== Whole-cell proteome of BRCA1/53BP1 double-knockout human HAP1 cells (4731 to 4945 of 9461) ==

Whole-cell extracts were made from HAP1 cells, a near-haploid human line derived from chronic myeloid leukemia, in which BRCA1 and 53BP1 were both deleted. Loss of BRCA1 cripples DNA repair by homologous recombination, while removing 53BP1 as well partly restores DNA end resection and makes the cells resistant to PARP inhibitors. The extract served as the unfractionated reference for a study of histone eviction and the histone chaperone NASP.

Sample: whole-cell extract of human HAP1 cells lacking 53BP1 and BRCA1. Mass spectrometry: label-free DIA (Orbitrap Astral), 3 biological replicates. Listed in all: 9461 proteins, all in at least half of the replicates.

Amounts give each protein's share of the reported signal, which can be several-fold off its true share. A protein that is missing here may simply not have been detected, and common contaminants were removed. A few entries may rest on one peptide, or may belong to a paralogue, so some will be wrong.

4731. SRR – Serine racemase — 11 ppm
4732. RAD18 – E3 ubiquitin-protein ligase RAD18 — 11 ppm
4733. METTL18 – Histidine protein methyltransferase 1 homolog — 11 ppm
4734. SLC25A33/SLC25A36 – Solute carrier family 25 member 33 — 11 ppm
4735. ARHGAP19 – Rho GTPase-activating protein 19 — 11 ppm
4736. HDAC3 – Histone deacetylase 3 — 11 ppm
4737. FHOD1 – FH1/FH2 domain-containing protein 1 — 11 ppm
4738. CRAT – Carnitine O-acetyltransferase — 11 ppm
4739. COQ6 – Ubiquinone biosynthesis monooxygenase COQ6, mitochondrial — 11 ppm
4740. NEDD1 – Protein NEDD1 — 11 ppm
4741. FOXP1 – Forkhead box protein P1 — 11 ppm
4742. NAV1 – Neuron navigator 1 — 11 ppm
4743. ANAPC16 – Anaphase-promoting complex subunit 16 — 11 ppm
4744. SLAIN2 – SLAIN motif-containing protein 2 — 11 ppm
4745. FASTKD1 – FAST kinase domain-containing protein 1, mitochondrial — 11 ppm
4746. RAVER2 – Ribonucleoprotein PTB-binding 2 — 11 ppm
4747. AP4E1 – AP-4 complex subunit epsilon-1 — 11 ppm
4748. TPRKB – EKC/KEOPS complex subunit TPRKB — 11 ppm
4749. EBF3/EBF2 – Transcription factor COE3 — 11 ppm
4750. SMG6 – Telomerase-binding protein EST1A — 11 ppm
4751. BLOC1S6 – Biogenesis of lysosome-related organelles complex 1 subunit 6 — 11 ppm
4752. PTER – N-acetyltaurine hydrolase — 11 ppm
4753. NEPRO – Nucleolus and neural progenitor protein — 11 ppm
4754. DGKA – Diacylglycerol kinase alpha — 11 ppm
4755. MCU – Calcium uniporter protein, mitochondrial — 11 ppm
4756. CDPF1 – Cysteine-rich DPF motif domain-containing protein 1 — 11 ppm
4757. WDR62 – WD repeat-containing protein 62 — 11 ppm
4758. SYVN1 – E3 ubiquitin-protein ligase synoviolin — 11 ppm
4759. ZNF512B – Zinc finger protein 512B — 11 ppm
4760. C2orf49 – Ashwin — 11 ppm
4761. CAMK2G – Calcium/calmodulin-dependent protein kinase type II subunit gamma — 11 ppm
4762. INTS10 – Integrator complex subunit 10 — 11 ppm
4763. MTARC1 – Mitochondrial amidoxime-reducing component 1 — 11 ppm
4764. TMEM161A – Transmembrane protein 161A — 11 ppm
4765. ING5 – Inhibitor of growth protein 5 — 11 ppm
4766. USP37 – Ubiquitin carboxyl-terminal hydrolase 37 — 11 ppm
4767. CIR1 – Corepressor interacting with RBPJ 1 — 11 ppm
4768. VPS33B – Vacuolar protein sorting-associated protein 33B — 11 ppm
4769. BUB1 – Mitotic checkpoint serine/threonine-protein kinase BUB1 — 11 ppm
4770. RASA1 – Ras GTPase-activating protein 1 — 11 ppm
4771. URI1 – Unconventional prefoldin RPB5 interactor 1 — 11 ppm
4772. ARFGEF2 – Brefeldin A-inhibited guanine nucleotide-exchange protein 2 — 11 ppm
4773. ENPP4/ENPP7 – Bis(5'-adenosyl)-triphosphatase ENPP4 — 11 ppm
4774. CBLL1 – E3 ubiquitin-protein ligase Hakai — 11 ppm
4775. VPS36 – Vacuolar protein-sorting-associated protein 36 — 11 ppm
4776. EIF4EBP1 – Eukaryotic translation initiation factor 4E-binding protein 1 — 11 ppm
4777. MELK – Maternal embryonic leucine zipper kinase — 11 ppm
4778. COX16 – Cytochrome c oxidase assembly protein COX16 homolog, mitochondrial — 11 ppm
4779. TTI2 – TELO2-interacting protein 2 — 11 ppm
4780. BLOC1S3 – Biogenesis of lysosome-related organelles complex 1 subunit 3 — 11 ppm
4781. MICOS10 – MICOS complex subunit MIC10 — 11 ppm
4782. TMEM126A – Transmembrane protein 126A — 11 ppm
4783. NSMCE3 – Non-structural maintenance of chromosomes element 3 homolog — 11 ppm
4784. MMTAG2 – Multiple myeloma tumor-associated protein 2 — 11 ppm
4785. SIPA1L1 – Signal-induced proliferation-associated 1-like protein 1 — 11 ppm
4786. TMEM35A – Novel acetylcholine receptor chaperone — 11 ppm
4787. MBD1 – Methyl-CpG-binding domain protein 1 — 11 ppm
4788. GALNT1 – Polypeptide N-acetylgalactosaminyltransferase 1 — 11 ppm
4789. MAGI1 – Membrane-associated guanylate kinase, WW and PDZ domain-containing protein 1 — 11 ppm
4790. ICE2 – Little elongation complex subunit 2 — 11 ppm
4791. ZHX1 – Zinc fingers and homeoboxes protein 1 — 11 ppm
4792. TOR1AIP2 – Torsin-1A-interacting protein 2 — 11 ppm
4793. PXK – PX domain-containing protein kinase-like protein — 11 ppm
4794. ATM – Serine-protein kinase ATM — 11 ppm
4795. PBXIP1 – Pre-B-cell leukemia transcription factor-interacting protein 1 — 11 ppm
4796. PAXX – Protein PAXX — 11 ppm
4797. BLOC1S4 – Biogenesis of lysosome-related organelles complex 1 subunit 4 — 11 ppm
4798. RMI1 – RecQ-mediated genome instability protein 1 — 11 ppm
4799. MUL1 – Mitochondrial ubiquitin ligase activator of NFKB 1 — 11 ppm
4800. GCC2 – GRIP and coiled-coil domain-containing protein 2 — 11 ppm
4801. SDC1 – Syndecan-1 — 11 ppm
4802. CHUK – Inhibitor of nuclear factor kappa-B kinase subunit alpha — 11 ppm
4803. RBMX2 – RNA-binding motif protein, X-linked 2 — 11 ppm
4804. UBL7 – Ubiquitin-like protein 7 — 11 ppm
4805. SQOR – Sulfide:quinone oxidoreductase, mitochondrial — 11 ppm
4806. SBF1 – Myotubularin-related protein 5 — 11 ppm
4807. FSAF1 – 40S small subunit processome assembly factor 1 — 11 ppm
4808. RRM2B – Ribonucleoside-diphosphate reductase subunit M2 B — 11 ppm
4809. TAF1/TAF1L – Transcription initiation factor TFIID subunit 1 — 11 ppm
4810. LRRFIP2 – Leucine-rich repeat flightless-interacting protein 2 — 11 ppm
4811. ASPSCR1 – Tether containing UBX domain for GLUT4 — 11 ppm
4812. MARK3 – MAP/microtubule affinity-regulating kinase 3 — 11 ppm
4813. MSRA – Mitochondrial peptide methionine sulfoxide reductase — 11 ppm
4814. MGAT2 – Alpha-1,6-mannosyl-glycoprotein 2-beta-N-acetylglucosaminyltransferase — 11 ppm
4815. MAFG – Transcription factor MafG — 11 ppm
4816. SLC30A9 – Proton-coupled zinc antiporter SLC30A9, mitochondrial — 11 ppm
4817. MTMR12 – Myotubularin-related protein 12 — 11 ppm
4818. REEP6 – Receptor expression-enhancing protein 6 — 11 ppm
4819. ABL2/ABL1 – Tyrosine-protein kinase ABL2 — 10 ppm
4820. HAUS6 – HAUS augmin-like complex subunit 6 — 10 ppm
4821. ISCA2 – Iron-sulfur cluster assembly 2 homolog, mitochondrial — 10 ppm
4822. SUDS3 – Sin3 histone deacetylase corepressor complex component SDS3 — 10 ppm
4823. SFXN4 – Sideroflexin-4 — 10 ppm
4824. COX7A2L – Cytochrome c oxidase subunit 7A2-like, mitochondrial — 10 ppm
4825. FOXK2 – Forkhead box protein K2 — 10 ppm
4826. CUEDC2 – CUE domain-containing protein 2 — 10 ppm
4827. ABRAXAS2 – BRISC complex subunit Abraxas 2 — 10 ppm
4828. KBTBD8 – Kelch repeat and BTB domain-containing protein 8 — 10 ppm
4829. TET1 – Methylcytosine dioxygenase TET1 — 10 ppm
4830. MRPL30 – Large ribosomal subunit protein uL30m — 10 ppm
4831. XPO6 – Exportin-6 — 10 ppm
4832. ZFC3H1 – Zinc finger C3H1 domain-containing protein — 10 ppm
4833. ATP9A – Probable phospholipid-transporting ATPase IIA — 10 ppm
4834. SRGAP3 – SLIT-ROBO Rho GTPase-activating protein 3 — 10 ppm
4835. TARBP1 – tRNA (guanosine(18)-2'-O)-methyltransferase TARBP1 — 10 ppm
4836. C11orf68 – UPF0696 protein C11orf68 — 10 ppm
4837. ZWINT – Outer kinetochore KNL1 complex subunit ZWINT — 10 ppm
4838. ZBTB11 – Zinc finger and BTB domain-containing protein 11 — 10 ppm
4839. ABT1 – Activator of basal transcription 1 — 10 ppm
4840. ATG2B – Autophagy-related protein 2 homolog B — 10 ppm
4841. BEND3 – BEN domain-containing protein 3 — 10 ppm
4842. SPNS1 – Protein spinster homolog 1 — 10 ppm
4843. RECQL4 – ATP-dependent DNA helicase Q4 — 10 ppm
4844. WDR76 – WD repeat-containing protein 76 — 10 ppm
4845. RECQL5 – ATP-dependent DNA helicase Q5 — 10 ppm
4846. VPS28 – Vacuolar protein sorting-associated protein 28 homolog — 10 ppm
4847. PPM1F – Protein phosphatase 1F — 10 ppm
4848. NADK – NAD kinase — 10 ppm
4849. ITPRID2 – Protein ITPRID2 — 10 ppm
4850. UQCC5 – Ubiquinol-cytochrome c reductase complex assembly factor 5 — 10 ppm
4851. TPBG – Trophoblast glycoprotein — 10 ppm
4852. SLC12A7 – Solute carrier family 12 member 7 — 10 ppm
4853. ATE1 – Arginyl-tRNA--protein transferase 1 — 10 ppm
4854. RNF169 – E3 ubiquitin-protein ligase RNF169 — 10 ppm
4855. COMMD1 – COMM domain-containing protein 1 — 10 ppm
4856. DGCR8 – Microprocessor complex subunit DGCR8 — 10 ppm
4857. ESRRA – Steroid hormone receptor ERR1 — 10 ppm
4858. KHDRBS3 – KH domain-containing, RNA-binding, signal transduction-associated protein 3 — 10 ppm
4859. GRK6 – G protein-coupled receptor kinase 6 — 10 ppm
4860. PEX11B – Peroxisomal membrane protein 11B — 10 ppm
4861. CRACD – Capping protein-inhibiting regulator of actin dynamics — 10 ppm
4862. PLAAT3 – Phospholipase A and acyltransferase 3 — 10 ppm
4863. TRIM27 – Zinc finger protein RFP — 10 ppm
4864. SIPA1L3 – Signal-induced proliferation-associated 1-like protein 3 — 10 ppm
4865. PLEKHA7 – Pleckstrin homology domain-containing family A member 7 — 10 ppm
4866. HELQ – Helicase POLQ-like — 10 ppm
4867. ANKRD54 – Ankyrin repeat domain-containing protein 54 — 10 ppm
4868. NAA35 – N-alpha-acetyltransferase 35, NatC auxiliary subunit — 10 ppm
4869. HNMT – Histamine N-methyltransferase — 10 ppm
4870. ANKRD13A – Ankyrin repeat domain-containing protein 13A — 10 ppm
4871. EEF2K – Eukaryotic elongation factor 2 kinase — 10 ppm
4872. PEX19 – Peroxisomal biogenesis factor 19 — 10 ppm
4873. NEDD4 – E3 ubiquitin-protein ligase NEDD4 — 10 ppm
4874. DDB2 – DNA damage-binding protein 2 — 10 ppm
4875. STEAP3 – Metalloreductase STEAP3 — 10 ppm
4876. POMGNT1 – Protein O-linked-mannose beta-1,2-N-acetylglucosaminyltransferase 1 — 10 ppm
4877. SLC39A10 – Zinc transporter ZIP10 — 10 ppm
4878. GCA – Grancalcin — 10 ppm
4879. IQCC – IQ domain-containing protein C — 10 ppm
4880. POT1 – Protection of telomeres protein 1 — 10 ppm
4881. PMS2 – Mismatch repair endonuclease PMS2 — 10 ppm
4882. RAPGEF1 – Rap guanine nucleotide exchange factor 1 — 10 ppm
4883. METTL15/METTL15P1 – 12S rRNA N(4)-cytidine methyltransferase METTL15 — 10 ppm
4884. DPF1 – Zinc finger protein neuro-d4 — 10 ppm
4885. ARHGEF10 – Rho guanine nucleotide exchange factor 10 — 10 ppm
4886. Q6ZSR9 – Uncharacterized protein FLJ45252 — 10 ppm
4887. GUF1 – Translation factor GUF1, mitochondrial — 10 ppm
4888. IFRD2 – Interferon-related developmental regulator 2 — 10 ppm
4889. SCAPER – S phase cyclin A-associated protein in the endoplasmic reticulum — 10 ppm
4890. SLC25A32 – Solute carrier family 25 member 32 — 10 ppm
4891. INSR – Insulin receptor — 10 ppm
4892. SCPEP1 – Retinoid-inducible serine carboxypeptidase — 10 ppm
4893. RBM45 – RNA-binding protein 45 — 10 ppm
4894. PIK3C2B – Phosphatidylinositol 4-phosphate 3-kinase C2 domain-containing subunit beta — 10 ppm
4895. COQ8B – Atypical kinase COQ8B, mitochondrial — 10 ppm
4896. EIF4ENIF1 – Eukaryotic translation initiation factor 4E transporter — 10 ppm
4897. PDP1 – [Pyruvate dehydrogenase [acetyl-transferring]]-phosphatase 1, mitochondrial — 10 ppm
4898. FUCA2 – Plasma alpha-L-fucosidase — 10 ppm
4899. USP28 – Ubiquitin carboxyl-terminal hydrolase 28 — 10 ppm
4900. ZNRD2 – Protein ZNRD2 — 10 ppm
4901. PPIL2 – RING-type E3 ubiquitin-protein ligase PPIL2 — 10 ppm
4902. PIAS1/PIAS2 – E3 SUMO-protein ligase PIAS1 — 10 ppm
4903. SLC12A2 – Solute carrier family 12 member 2 — 10 ppm
4904. PSMG4 – Proteasome assembly chaperone 4 — 10 ppm
4905. MTFR2 – Mitochondrial fission regulator 2 — 10 ppm
4906. ANAPC2 – Anaphase-promoting complex subunit 2 — 10 ppm
4907. RTN2 – Reticulon-2 — 10 ppm
4908. RBIS – Ribosomal biogenesis factor — 10 ppm
4909. NDRG1 – Protein NDRG1 — 10 ppm
4910. POGK – Pogo transposable element with KRAB domain — 10 ppm
4911. SEPSECS – O-phosphoseryl-tRNA(Sec) selenium transferase — 10 ppm
4912. CAMK1D/CAMK1 – Calcium/calmodulin-dependent protein kinase type 1D — 10 ppm
4913. ITSN2 – Intersectin-2 — 10 ppm
4914. FUT8 – Alpha-(1,6)-fucosyltransferase — 10 ppm
4915. GPR89A/GPR89B – Golgi pH regulator A — 10 ppm
4916. DNLZ – DNL-type zinc finger protein — 10 ppm
4917. DOCK9 – Dedicator of cytokinesis protein 9 — 10 ppm
4918. ERCC3 – General transcription and DNA repair factor IIH helicase/translocase subunit XPB — 10 ppm
4919. OFD1 – Centriole and centriolar satellite protein OFD1 — 10 ppm
4920. NT5C3B – 7-methylguanosine phosphate-specific 5'-nucleotidase — 10 ppm
4921. ACAD11 – Acyl-CoA dehydrogenase family member 11 — 10 ppm
4922. DCTN3 – Dynactin subunit 3 — 10 ppm
4923. SNIP1 – Smad nuclear-interacting protein 1 — 10 ppm
4924. TNRC18 – Trinucleotide repeat-containing gene 18 protein — 10 ppm
4925. POLR3D – DNA-directed RNA polymerase III subunit RPC4 — 10 ppm
4926. VPS41 – Vacuolar protein sorting-associated protein 41 homolog — 10 ppm
4927. LAMTOR5 – Ragulator complex protein LAMTOR5 — 10 ppm
4928. MED17 – Mediator of RNA polymerase II transcription subunit 17 — 10 ppm
4929. FPGS – Folylpolyglutamate synthase, mitochondrial — 10 ppm
4930. SNAPIN – SNARE-associated protein Snapin — 10 ppm
4931. WDFY1 – WD repeat and FYVE domain-containing protein 1 — 9.9 ppm
4932. SPATS2L – SPATS2-like protein — 9.9 ppm
4933. ZMYM2 – Zinc finger MYM-type protein 2 — 9.9 ppm
4934. RAB11FIP5 – Rab11 family-interacting protein 5 — 9.9 ppm
4935. STBD1 – Starch-binding domain-containing protein 1 — 9.9 ppm
4936. CEP135 – Centrosomal protein of 135 kDa — 9.9 ppm
4937. AKT3 – RAC-gamma serine/threonine-protein kinase — 9.9 ppm
4938. CLDND1 – Claudin domain-containing protein 1 — 9.9 ppm
4939. SYN2 – Synapsin-2 — 9.9 ppm
4940. FTSJ1 – tRNA (cytidine(32)/guanosine(34)-2'-O)-methyltransferase — 9.9 ppm
4941. FUNDC1 – FUN14 domain-containing protein 1 — 9.9 ppm
4942. DPH2 – 2-(3-amino-3-carboxypropyl)histidine synthase subunit 2 — 9.9 ppm
4943. SPINT2 – Kunitz-type protease inhibitor 2 — 9.9 ppm
4944. DPH6 – Diphthine--ammonia ligase — 9.9 ppm
4945. PTTG1/PTTG2 – Securin — 9.9 ppm